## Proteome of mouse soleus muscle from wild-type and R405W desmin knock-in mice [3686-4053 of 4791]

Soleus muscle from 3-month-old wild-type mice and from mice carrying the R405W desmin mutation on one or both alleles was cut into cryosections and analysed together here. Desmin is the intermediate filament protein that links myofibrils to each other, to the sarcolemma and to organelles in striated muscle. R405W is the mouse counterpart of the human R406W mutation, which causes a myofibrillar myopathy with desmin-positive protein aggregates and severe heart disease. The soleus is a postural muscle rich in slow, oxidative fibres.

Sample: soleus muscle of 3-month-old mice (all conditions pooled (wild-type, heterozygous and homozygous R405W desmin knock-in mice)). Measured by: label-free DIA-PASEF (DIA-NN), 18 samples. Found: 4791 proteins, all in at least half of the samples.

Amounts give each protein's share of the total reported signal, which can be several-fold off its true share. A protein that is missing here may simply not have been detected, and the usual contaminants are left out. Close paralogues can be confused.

Rank	Symbol	Description	Share (ppm)	Seen in
3686	Nos1	Nitric oxide synthase 1	15	17/18
3687	Agfg2	Arf-GAP domain and FG repeat-containing protein 2	15	18/18
3688	Cc2d1a	Coiled-coil and C2 domain-containing protein 1A	15	17/18
3689	Tmem160	Transmembrane protein 160	15	14/18
3690	Rab33b	Ras-related protein Rab-33B	15	14/18
3691	Dip2a	Disco-interacting protein 2 homolog A	15	16/18
3692	Myd88	Myeloid differentiation primary response protein MyD88	14	18/18
3693	Pip5k1a	Phosphatidylinositol 4-phosphate 5-kinase type-1 alpha	14	18/18
3694	Smpdl3a	Cyclic GMP-AMP phosphodiesterase SMPDL3A	14	18/18
3695	Lonp2	Lon protease homolog 2, peroxisomal	14	18/18
3696	Smarcb1	SWI/SNF-related matrix-associated actin-dependent regulator of chromatin subfamily B member 1	14	18/18
3697	Acsl4	Long-chain-fatty-acid--CoA ligase 4	14	17/18
3698	Tcof1	Treacle protein	14	18/18
3699	Tmem177	Transmembrane protein 177	14	18/18
3700	Pus1	Pseudouridylate synthase 1 homolog	14	18/18
3701	Gabpa	GA-binding protein alpha chain	14	18/18
3702	Naa35	N-alpha-acetyltransferase 35, NatC auxiliary subunit	14	18/18
3703	Rsph3b/Rsph3a	Radial spoke head protein 3 homolog B	14	13/18
3704	Tmem106b	Transmembrane protein 106B	14	18/18
3705	Mrto4	mRNA turnover protein 4 homolog	14	18/18
3706	Pds5a	Sister chromatid cohesion protein PDS5 homolog A	14	18/18
3707	Abcd1	ATP-binding cassette sub-family D member 1	14	18/18
3708	Bnip2	BCL2/adenovirus E1B 19 kDa protein-interacting protein 2	14	18/18
3709	Mon2	Protein MON2 homolog	14	17/18
3710	Ppm1l	Protein phosphatase 1L	14	17/18
3711	Sec62	Translocation protein SEC62	14	18/18
3712	Dph1	2-(3-amino-3-carboxypropyl)histidine synthase subunit 1	14	18/18
3713	Ppp1r18	Phostensin	14	15/18
3714	Ascc1	Activating signal cointegrator 1 complex subunit 1	14	18/18
3715	Cbx1	Chromobox protein homolog 1	14	18/18
3716	Pgghg	Protein-glucosylgalactosylhydroxylysine glucosidase	14	17/18
3717	Ap3m1	AP-3 complex subunit mu-1	14	18/18
3718	Arsb	Arylsulfatase B	14	18/18
3719	Gsdmd	Gasdermin-D	14	16/18
3720	Nmral1	NmrA-like family domain-containing protein 1	14	17/18
3721	Gga3	ADP-ribosylation factor-binding protein GGA3	14	17/18
3722	Enah	Protein enabled homolog	14	18/18
3723	Ptrhd1	Putative peptidyl-tRNA hydrolase PTRHD1	14	15/18
3724	Elp2	Elongator complex protein 2	14	16/18
3725	Ube3b	Ubiquitin-protein ligase E3B	14	16/18
3726	Alg2	Alpha-1,3/1,6-mannosyltransferase ALG2	14	18/18
3727	L3hypdh	Trans-L-3-hydroxyproline dehydratase	14	17/18
3728	Vps35l	VPS35 endosomal protein-sorting factor-like	14	18/18
3729	Amotl1	Angiomotin-like protein 1	14	18/18
3730	Rex1bd	Required for excision 1-B domain-containing protein	14	13/18
3731	Dennd10	DENN domain-containing protein 10	14	18/18
3732	Mthfd1l	Monofunctional C1-tetrahydrofolate synthase, mitochondrial	14	18/18
3733	Mvd	Diphosphomevalonate decarboxylase	14	17/18
3734	Clec3b	Tetranectin	14	18/18
3735	Dmap1	DNA methyltransferase 1-associated protein 1	14	17/18
3736	Mrpl51	Large ribosomal subunit protein mL51	14	17/18
3737	Larp7	La-related protein 7	14	18/18
3738	Lsm14a	Protein LSM14 homolog A	14	17/18
3739	Lpgat1	Acyl-CoA:lysophosphatidylglycerol acyltransferase 1	14	17/18
3740	Cnot8	CCR4-NOT transcription complex subunit 8	14	15/18
3741	Ddx28	Probable ATP-dependent RNA helicase DDX28	14	18/18
3742	Slc25a36	Solute carrier family 25 member 36	14	18/18
3743	Baz1b	Tyrosine-protein kinase BAZ1B	14	18/18
3744	Dhdds	Dehydrodolichyl diphosphate synthase complex subunit Dhdds	14	12/18
3745	Wwp1	NEDD4-like E3 ubiquitin-protein ligase WWP1	14	18/18
3746	Creld1	Protein disulfide isomerase Creld1	14	18/18
3747	Cdh15	Cadherin-15	14	18/18
3748	Oma1	Metalloendopeptidase OMA1, mitochondrial	14	17/18
3749	Tbl2	Transducin beta-like protein 2	14	18/18
3750	Ipo4	Importin-4	14	18/18
3751	Ahctf1	Protein ELYS	14	18/18
3752	Uros	Uroporphyrinogen-III synthase	14	16/18
3753	Nup210	Nuclear pore membrane glycoprotein 210	14	18/18
3754	Slc25a13	Electrogenic aspartate/glutamate antiporter SLC25A13, mitochondrial	14	18/18
3755	Dhx29	ATP-dependent RNA helicase DHX29	14	18/18
3756	Rbbp6	E3 ubiquitin-protein ligase RBBP6	14	18/18
3757	A1bg	Alpha-1B-glycoprotein	14	10/18
3758	Mrpl42	Large ribosomal subunit protein mL42	14	18/18
3759	Ano6	Anoctamin-6	14	18/18
3760	Slc44a1	Choline transporter-like protein 1	14	16/18
3761	Plcg1	1-phosphatidylinositol 4,5-bisphosphate phosphodiesterase gamma-1	14	18/18
3762	Cth	Cystathionine gamma-lyase	14	18/18
3763	Akt1	RAC-alpha serine/threonine-protein kinase	14	18/18
3764	Metap1d	Methionine aminopeptidase 1D, mitochondrial	14	18/18
3765	Wars2	Tryptophan--tRNA ligase, mitochondrial	14	18/18
3766	Tnrc6b	Trinucleotide repeat-containing gene 6B protein	14	18/18
3767	Pex5	Peroxisomal targeting signal 1 receptor	14	17/18
3768	Noc4l	Nucleolar complex protein 4 homolog	14	17/18
3769	Cog6	Conserved oligomeric Golgi complex subunit 6	14	16/18
3770	Cep85	Centrosomal protein of 85 kDa	14	18/18
3771	Supt16h	FACT complex subunit SPT16	14	18/18
3772	Pnpla8	Calcium-independent phospholipase A2-gamma	14	18/18
3773	Rabl3	Rab-like protein 3	14	18/18
3774	Nisch	Nischarin	14	18/18
3775	Qtrt2	Queuine tRNA-ribosyltransferase accessory subunit 2	14	16/18
3776	Gtpbp10	GTP-binding protein 10	14	18/18
3777	Gatb	Glutamyl-tRNA(Gln) amidotransferase subunit B, mitochondrial	14	18/18
3778	Tbx15	T-box transcription factor TBX15	14	18/18
3779	Arhgap24	Rho GTPase-activating protein 24	14	18/18
3780	Hdac6	Protein deacetylase HDAC6	14	18/18
3781	Cnot2	CCR4-NOT transcription complex subunit 2	14	18/18
3782	Tbl1xr1/Tbl1x	F-box-like/WD repeat-containing protein TBL1XR1	14	18/18
3783	Epb42	Protein 4.2	14	18/18
3784	Npr2	Atrial natriuretic peptide receptor 2	14	18/18
3785	Dynll2/Dynll1	Dynein light chain 2, cytoplasmic	14	14/18
3786	Pafah1b3	Platelet-activating factor acetylhydrolase IB subunit alpha1	14	17/18
3787	Dock9	Dedicator of cytokinesis protein 9	14	18/18
3788	Mettl23	Histone-arginine methyltransferase METTL23	14	15/18
3789	Cert1	Ceramide transfer protein	14	18/18
3790	C8a	Complement component C8 alpha chain	14	18/18
3791	Fkbp15	FK506-binding protein 15	14	18/18
3792	Smdt1	Essential MCU regulator, mitochondrial	14	14/18
3793	Gabarapl2	Gamma-aminobutyric acid receptor-associated protein-like 2	14	15/18
3794	C2cd2	C2 domain-containing protein 2	14	16/18
3795	Lrrc8c	Volume-regulated anion channel subunit LRRC8C	14	18/18
3796	Trim25	E3 ubiquitin/ISG15 ligase TRIM25	14	18/18
3797	Rbfox3/Rbfox1/Rbfox2	RNA binding protein fox-1 homolog 3	14	15/18
3798	Alpk2	Alpha-protein kinase 2	14	18/18
3799	Sin3b	Paired amphipathic helix protein Sin3b	13	11/18
3800	Daglb	Diacylglycerol lipase-beta	13	17/18
3801	Dapk3	Death-associated protein kinase 3	13	16/18
3802	Plrg1	Pleiotropic regulator 1	13	18/18
3803	Shc1	SHC-transforming protein 1	13	18/18
3804	Zc3hc1	Zinc finger C3HC-type protein 1	13	18/18
3805	Tubgcp2	Gamma-tubulin complex component 2	13	18/18
3806	Atp5mc1	ATP synthase F(0) complex subunit C1, mitochondrial	13	13/18
3807	Mrpl57	Large ribosomal subunit protein mL63	13	18/18
3808	Txlna	Alpha-taxilin	13	18/18
3809	Copg2	Coatomer subunit gamma-2	13	18/18
3810	Pip4k2a	Phosphatidylinositol 5-phosphate 4-kinase type-2 alpha	13	18/18
3811	Rab23	Ras-related protein Rab-23	13	18/18
3812	Nop2	28S rRNA (cytosine-C(5))-methyltransferase	13	18/18
3813	Atg4b	Cysteine protease ATG4B	13	16/18
3814	Exosc2	Exosome complex component RRP4	13	18/18
3815	Ppp1r14a	Protein phosphatase 1 regulatory subunit 14A	13	15/18
3816	Pik3r4	Phosphoinositide 3-kinase regulatory subunit 4	13	18/18
3817	Cog1	Conserved oligomeric Golgi complex subunit 1	13	17/18
3818	Cnot3	CCR4-NOT transcription complex subunit 3	13	18/18
3819	Pofut1	GDP-fucose protein O-fucosyltransferase 1	13	18/18
3820	Fbxo25	F-box only protein 25	13	12/18
3821	Tmsb4x	Thymosin beta-4	13	10/18
3822	Ddx18	ATP-dependent RNA helicase DDX18	13	18/18
3823	Sltm	SAFB-like transcription modulator	13	17/18
3824	Homez	Homeobox and leucine zipper protein Homez	13	10/18
3825	Exosc10	Exosome complex component 10	13	18/18
3826	Cog2	Conserved oligomeric Golgi complex subunit 2	13	18/18
3827	Tspan9	Tetraspanin-9	13	17/18
3828	Pi4ka	Phosphatidylinositol 4-kinase alpha	13	17/18
3829	Aplp2	Amyloid beta precursor like protein 2	13	15/18
3830	Kiaa0513	Uncharacterized protein KIAA0513	13	18/18
3831	Atp9a	Probable phospholipid-transporting ATPase IIA	13	17/18
3832	Toe1	Target of EGR1 protein 1	13	18/18
3833	Mrpl35	Large ribosomal subunit protein bL35m	13	18/18
3834	Rigi	Antiviral innate immune response receptor RIG-I	13	18/18
3835	Scly	Selenocysteine lyase	13	17/18
3836	Fv1	Friend virus susceptibility protein 1	13	18/18
3837	Srpk2	SRSF protein kinase 2	13	18/18
3838	Mlxipl	Carbohydrate-responsive element-binding protein	13	18/18
3839	Hcls1	Hematopoietic lineage cell-specific protein	13	17/18
3840	Ythdc1	YTH domain-containing protein 1	13	16/18
3841	Ppt1	Palmitoyl-protein thioesterase 1	13	18/18
3842	Cdk9	Cyclin-dependent kinase 9	13	18/18
3843	Ppie	Peptidyl-prolyl cis-trans isomerase E	13	16/18
3844	Pex19	Peroxisomal biogenesis factor 19	13	16/18
3845	Slc25a15	Mitochondrial ornithine transporter 1	13	17/18
3846	Cox4i2	Cytochrome c oxidase subunit 4 isoform 2, mitochondrial	13	17/18
3847	Mcf2l	Guanine nucleotide exchange factor DBS	13	16/18
3848	Bud31	Protein BUD31 homolog	13	14/18
3849	Ddx42	ATP-dependent RNA helicase DDX42	13	18/18
3850	Sh2b1	SH2B adapter protein 1	13	18/18
3851	Mndal	Myeloid cell nuclear differentiation antigen-like protein	13	18/18
3852	Usp19	Ubiquitin carboxyl-terminal hydrolase 19	13	18/18
3853	Syap1	Synapse-associated protein 1	13	17/18
3854	Klhl30	Kelch-like protein 30	13	17/18
3855	Gnao1	Guanine nucleotide-binding protein G(o) subunit alpha	13	18/18
3856	Uqcc4	Ubiquinol-cytochrome c reductase complex assembly factor 4	13	15/18
3857	Cbx5	Chromobox protein homolog 5	13	16/18
3858	Hscb	Iron-sulfur cluster co-chaperone protein HscB	13	16/18
3859	Fen1	Flap endonuclease 1	13	18/18
3860	Ctu2	Cytoplasmic tRNA 2-thiolation protein 2	13	18/18
3861	Rgl2	Ral guanine nucleotide dissociation stimulator-like 2	13	17/18
3862	Nsun4	5-cytosine rRNA methyltransferase NSUN4	13	18/18
3863	Angel2	Protein angel homolog 2	13	18/18
3864	Polr2g	DNA-directed RNA polymerase II subunit RPB7	13	16/18
3865	Gatad2b	Transcriptional repressor p66-beta	13	18/18
3866	Ubr1	E3 ubiquitin-protein ligase UBR1	13	18/18
3867	Tor1b	Torsin-1B	13	18/18
3868	Acap2	Arf-GAP with coiled-coil, ANK repeat and PH domain-containing protein 2	13	17/18
3869	Septin5	Septin-5	13	18/18
3870	Kxd1	KxDL motif-containing protein 1	13	17/18
3871	Snapin	SNARE-associated protein Snapin	13	14/18
3872	Ap3d1	AP-3 complex subunit delta-1	13	18/18
3873	Ppp3r1	Calcineurin subunit B type 1	13	16/18
3874	Plin5	Perilipin-5	13	18/18
3875	Bola3	BolA-like protein 3	13	18/18
3876	Exd2	Exonuclease 3'-5' domain-containing protein 2	13	11/18
3877	Ptpra	Receptor-type tyrosine-protein phosphatase alpha	13	18/18
3878	Susd2	Sushi domain-containing protein 2	13	17/18
3879	Clcn1	Chloride channel protein 1	13	15/18
3880	C1rb/C1ra	Complement C1r-B subcomponent	13	13/18
3881	Gmds	GDP-mannose 4,6 dehydratase	13	15/18
3882	Smyd5	Protein-lysine N-trimethyltransferase SMYD5	13	18/18
3883	Sco1	Protein SCO1 homolog, mitochondrial	13	15/18
3884	Tmem186	Transmembrane protein 186	13	17/18
3885	Ppp1r8	Nuclear inhibitor of protein phosphatase 1	13	18/18
3886	Mcfd2	Multiple coagulation factor deficiency protein 2 homolog	13	15/18
3887	Hspa13	Heat shock 70 kDa protein 13	13	17/18
3888	Mad1l1	Mitotic spindle assembly checkpoint protein MAD1	13	17/18
3889	Tmpo	Lamina-associated polypeptide 2, isoforms alpha/zeta	13	18/18
3890	Oga	Protein O-GlcNAcase	13	16/18
3891	Abca8b	ABC-type organic anion transporter ABCA8B	13	18/18
3892	Tm9sf4	Transmembrane 9 superfamily member 4	13	18/18
3893	Dctpp1	dCTP pyrophosphatase 1	13	16/18
3894	Rps6ka4	Ribosomal protein S6 kinase alpha-4	13	16/18
3895	Wdr82	WD repeat-containing protein 82	13	17/18
3896	Rpap1	RNA polymerase II-associated protein 1	13	17/18
3897	Thbs3	Thrombospondin-3	13	14/18
3898	Abca9/Abca6	ATP-binding cassette sub-family A member 9	12	18/18
3899	Thrsp	Thyroid hormone-inducible hepatic protein	12	17/18
3900	Crybg3	Beta/gamma crystallin domain-containing protein 3	12	12/18
3901	Washc4	WASH complex subunit 4	12	18/18
3902	Scamp1	Secretory carrier-associated membrane protein 1	12	18/18
3903	Emilin1	EMILIN-1	12	18/18
3904	Iqsec1	IQ motif and SEC7 domain-containing protein 1	12	15/18
3905	Pgrmc1	Membrane-associated progesterone receptor component 1	12	17/18
3906	Ik	Protein Red	12	18/18
3907	Cox15	Heme A synthase COX15	12	16/18
3908	Zmynd11	Zinc finger MYND domain-containing protein 11	12	11/18
3909	Pdss2	All trans-polyprenyl-diphosphate synthase PDSS2	12	17/18
3910	Pdia5	Protein disulfide-isomerase A5	12	17/18
3911	Slc1a5	Neutral amino acid transporter B(0)	12	17/18
3912	Fbxw8	F-box/WD repeat-containing protein 8	12	14/18
3913	Tjap1	Tight junction-associated protein 1	12	18/18
3914	Bcl2l1	Bcl-2-like protein 1	12	17/18
3915	Lsp1	Lymphocyte-specific protein 1	12	17/18
3916	Fgf2	Fibroblast growth factor 2	12	16/18
3917	Napepld	N-acyl-phosphatidylethanolamine-hydrolyzing phospholipase D	12	17/18
3918	Emc9	ER membrane protein complex subunit 9	12	13/18
3919	Gbp3	Guanylate-binding protein 3	12	17/18
3920	Nudt15	Nucleotide triphosphate diphosphatase NUDT15	12	18/18
3921	Acy3	N-acyl-aromatic-L-amino acid amidohydrolase (carboxylate-forming)	12	15/18
3922	Pfdn1	Prefoldin subunit 1	12	16/18
3923	Sympk	Symplekin	12	18/18
3924	Hdgfl3	Hepatoma-derived growth factor-related protein 3	12	18/18
3925	Khdrbs3	KH domain-containing, RNA-binding, signal transduction-associated protein 3	12	18/18
3926	Rps6kb1	Ribosomal protein S6 kinase beta-1	12	17/18
3927	Plin2	Perilipin-2	12	18/18
3928	Cln5	Bis(monoacylglycero)phosphate synthase CLN5	12	17/18
3929	Nt5e	5'-nucleotidase	12	16/18
3930	Pnpla7	Patatin-like phospholipase domain-containing protein 7	12	17/18
3931	Mag	Myelin-associated glycoprotein	12	16/18
3932	Akap13	A-kinase anchor protein 13	12	18/18
3933	Prpsap1	Phosphoribosyl pyrophosphate synthase-associated protein 1	12	18/18
3934	Cyb5d1	Cytochrome b5 domain-containing protein 1	12	11/18
3935	R3hcc1	R3H and coiled-coil domain-containing protein 1	12	17/18
3936	Gtf2h4	General transcription factor IIH subunit 4	12	12/18
3937	Tubgcp3	Gamma-tubulin complex component 3	12	17/18
3938	Mlst8	Target of rapamycin complex subunit LST8	12	18/18
3939	Mrps11	Small ribosomal subunit protein uS11m	12	18/18
3940	Micos13	MICOS complex subunit MIC13	12	16/18
3941	Cul9	Cullin-9	12	17/18
3942	Snca	Alpha-synuclein	12	18/18
3943	Cdk17/Cdk16	Cyclin-dependent kinase 17	12	18/18
3944	Cog4	Conserved oligomeric Golgi complex subunit 4	12	18/18
3945	Efcab6	EF-hand calcium-binding domain-containing protein 6	12	15/18
3946	Cradd	Death domain-containing protein CRADD	12	17/18
3947	Qrich1	Transcriptional regulator QRICH1	12	16/18
3948	Sdf4	45 kDa calcium-binding protein	12	17/18
3949	Ncoa5	Nuclear receptor coactivator 5	12	13/18
3950	Mvk	Mevalonate kinase	12	18/18
3951	Cdk4	Cyclin-dependent kinase 4	12	16/18
3952	Pex10	Peroxisome biogenesis factor 10	12	17/18
3953	Pwp1	Periodic tryptophan protein 1 homolog	12	18/18
3954	Snx32	Sorting nexin-32	12	12/18
3955	Clec2d	C-type lectin domain family 2 member D	12	18/18
3956	Tmbim6	Bax inhibitor 1	12	17/18
3957	Dnajc1	DnaJ homolog subfamily C member 1	12	18/18
3958	Dnajc15	DnaJ homolog subfamily C member 15	12	18/18
3959	Gusb	Beta-glucuronidase	12	18/18
3960	Sec61a1	Protein transport protein Sec61 subunit alpha isoform 1	12	18/18
3961	Aacs	Acetoacetyl-CoA synthetase	12	18/18
3962	Pml	Protein PML	12	17/18
3963	Slc27a4	Long-chain fatty acid transport protein 4	12	18/18
3964	Rrs1	Ribosome biogenesis regulatory protein homolog	12	14/18
3965	Bcas2	Pre-mRNA-splicing factor SPF27	12	14/18
3966	Rpl22l1	Ribosomal protein eL22-like 1	12	18/18
3967	Plod3	Multifunctional procollagen lysine hydroxylase and glycosyltransferase LH3	12	18/18
3968	Acot7	Cytosolic acyl coenzyme A thioester hydrolase	12	18/18
3969	Sparcl1	SPARC-like protein 1	12	18/18
3970	Armcx3	Armadillo repeat-containing X-linked protein 3	12	17/18
3971	Trmt5	tRNA (guanine(37)-N(1))-methyltransferase	12	17/18
3972	Fbxo3	F-box only protein 3	12	16/18
3973	Tbc1d5	TBC1 domain family member 5	12	16/18
3974	Abhd18	Protein ABHD18	12	16/18
3975	Ranbp9	Ran-binding protein 9	12	18/18
3976	Nos3	Nitric oxide synthase 3	12	17/18
3977	Xpot	Exportin-T	12	16/18
3978	Irf2bpl	Probable E3 ubiquitin-protein ligase IRF2BPL	12	17/18
3979	Asb14	Ankyrin repeat and SOCS box protein 14	12	18/18
3980	Mettl13	eEF1A lysine and N-terminal methyltransferase	12	17/18
3981	Znf207	BUB3-interacting and GLEBS motif-containing protein ZNF207	12	18/18
3982	Ltbp1	Latent-transforming growth factor beta-binding protein 1	12	16/18
3983	Exosc7	Exosome complex exonuclease RRP42	12	17/18
3984	Sfr1	Swi5-dependent recombination DNA repair protein 1 homolog	12	17/18
3985	Trappc10	Trafficking protein particle complex subunit 10	12	17/18
3986	Nfia	Nuclear factor 1 A-type	12	18/18
3987	Znf512	Zinc finger protein 512	12	18/18
3988	Iigp1	Interferon-inducible GTPase 1	12	16/18
3989	Rbm26	RNA-binding protein 26	12	18/18
3990	Fsd1l	FSD1-like protein	12	18/18
3991	Wdr83	WD repeat domain-containing protein 83	12	13/18
3992	Mpdz	Multiple PDZ domain protein	12	16/18
3993	Smco1	Single-pass membrane and coiled-coil domain-containing protein 1	12	18/18
3994	Klhl23	Kelch-like protein 23	11	12/18
3995	Tle5	TLE family member 5	11	15/18
3996	Serac1	Protein SERAC1	11	17/18
3997	Nrip2	Nuclear receptor-interacting protein 2	11	17/18
3998	Mreg	Melanoregulin	11	18/18
3999	Dnajb1	DnaJ homolog subfamily B member 1	11	18/18
4000	Smpd1	Sphingomyelin phosphodiesterase	11	18/18
4001	Pex12	Peroxisome assembly protein 12	11	17/18
4002	Vrk1	Serine/threonine-protein kinase VRK1	11	18/18
4003	Fxyd6	FXYD domain-containing ion transport regulator 6	11	16/18
4004	Foxred1	FAD-dependent oxidoreductase domain-containing protein 1	11	17/18
4005	Glyr1	Cytokine-like nuclear factor N-PAC	11	17/18
4006	Igfals	Insulin-like growth factor-binding protein complex acid labile subunit	11	15/18
4007	Gucy1a1	Guanylate cyclase soluble subunit alpha-1	11	18/18
4008	Sts	Steryl-sulfatase	11	17/18
4009	Ifitm3	Interferon-induced transmembrane protein 3	11	18/18
4010	Plvap	Plasmalemma vesicle-associated protein	11	18/18
4011	Dennd4b	DENN domain-containing protein 4B	11	18/18
4012	Poglut1	Protein O-glucosyltransferase 1	11	17/18
4013	Pisd	Phosphatidylserine decarboxylase proenzyme, mitochondrial	11	14/18
4014	Borcs5	BLOC-1-related complex subunit 5	11	13/18
4015	Fermt3	Fermitin family homolog 3	11	18/18
4016	Mast2	Microtubule-associated serine/threonine-protein kinase 2	11	17/18
4017	Mthfd2l	Bifunctional methylenetetrahydrofolate dehydrogenase/cyclohydrolase 2, mitochondrial	11	18/18
4018	Prelid3b	PRELI domain containing protein 3B	11	17/18
4019	Elac1	Zinc phosphodiesterase ELAC protein 1	11	16/18
4020	Rabgef1	Rab5 GDP/GTP exchange factor	11	14/18
4021	Mettl16	RNA N(6)-adenosine-methyltransferase METTL16	11	18/18
4022	Abcb6	ATP-binding cassette sub-family B member 6	11	18/18
4023	Nuak1	NUAK family SNF1-like kinase 1	11	16/18
4024	Cfdp1	Craniofacial development protein 1	11	18/18
4025	Erlin1	Erlin-1	11	16/18
4026	Dnajb12	DnaJ homolog subfamily B member 12	11	18/18
4027	Amdhd2	N-acetylglucosamine-6-phosphate deacetylase	11	18/18
4028	Jam2	Junctional adhesion molecule B	11	12/18
4029	Rpap3	RNA polymerase II-associated protein 3	11	18/18
4030	Trmt61a	tRNA (adenine(58)-N(1))-methyltransferase catalytic subunit TRMT61A	11	15/18
4031	Stag1/Stag2	Cohesin subunit SA-1	11	18/18
4032	Zranb2	Zinc finger Ran-binding domain-containing protein 2	11	16/18
4033	Scd1	Acyl-CoA desaturase 1	11	16/18
4034	Mib1	E3 ubiquitin-protein ligase MIB1	11	16/18
4035	Pon1	Serum paraoxonase/arylesterase 1	11	18/18
4036	Usp25	Ubiquitin carboxyl-terminal hydrolase 25	11	16/18
4037	Serpinb8	Serpin B8	11	17/18
4038	Ptprc	Receptor-type tyrosine-protein phosphatase C	11	17/18
4039	Tnip1	TNFAIP3-interacting protein 1	11	18/18
4040	Phax	Phosphorylated adapter RNA export protein	11	17/18
4041	Ciao2a	Cytosolic iron-sulfur assembly component 2A	11	15/18
4042	Casp7	Caspase-7	11	18/18
4043	Fmnl3/Fmnl2	Formin-like protein 3	11	17/18
4044	Ltn1	E3 ubiquitin-protein ligase listerin	11	18/18
4045	Slc7a6os	Probable RNA polymerase II nuclear localization protein SLC7A6OS	11	17/18
4046	D2hgdh	D-2-hydroxyglutarate dehydrogenase, mitochondrial	11	17/18
4047	Nxf1	Nuclear RNA export factor 1	11	18/18
4048	Pqbp1	Polyglutamine-binding protein 1	11	18/18
4049	Med20	Mediator of RNA polymerase II transcription subunit 20	11	14/18
4050	Lyrm1	LYR motif-containing protein 1	11	17/18
4051	Rtf1	RNA polymerase-associated protein RTF1 homolog	11	16/18
4052	Rai14	Ankycorbin	11	17/18
4053	Golim4	Golgi integral membrane protein 4	11	18/18